# Serum metabolites in SPF-colonized versus germ-free 12-week-old mice

Germ-free mice were colonized with a conventional specific-pathogen-free (SPF) gut microbiota by co-housing them with an SPF mouse. Serum from these mice was compared with serum from mice kept germ-free. Both groups ate the same autoclaved diet, and both sexes were included. Polar metabolites were measured by targeted HILIC LC-MS in negative mode against a library of standards.

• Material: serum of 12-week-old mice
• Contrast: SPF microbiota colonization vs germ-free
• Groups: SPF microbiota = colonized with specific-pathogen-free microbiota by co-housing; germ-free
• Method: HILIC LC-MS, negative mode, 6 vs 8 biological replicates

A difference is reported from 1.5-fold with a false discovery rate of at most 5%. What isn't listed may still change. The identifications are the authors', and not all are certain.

Of 83 compounds tested, 6 were higher and 2 lower in “SPF microbiota” than in “germ-free”.

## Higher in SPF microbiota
• Xanthosine; 2.6×, 5/6 agree
• Gulonic acid gamma-lactone; 2.2×, 6/6 agree
• Pimelic acid; 1.7×, 6/6 agree
• Suberic acid; 1.6×, 6/6 agree
• 3-(2-Hydroxyphenyl)propanoic acid; 1.6×, 6/6 agree

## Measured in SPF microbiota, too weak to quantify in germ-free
• Indoxyl sulfate; 6/6 replicates

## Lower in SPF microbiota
• N-Acetylleucine; 2.1×, 6/6 agree
• Fucose; 1.5×, 6/6 agree

Indoxyl sulfate is detected only in colonized mice. It is a classic host–microbe co-metabolite: gut bacteria with tryptophanase turn dietary tryptophan into indole, and the liver then hydroxylates the indole to indoxyl and sulfates it. 3-(2-Hydroxyphenyl)propanoic acid, a phenolic acid linked to bacterial breakdown of plant compounds, also rises.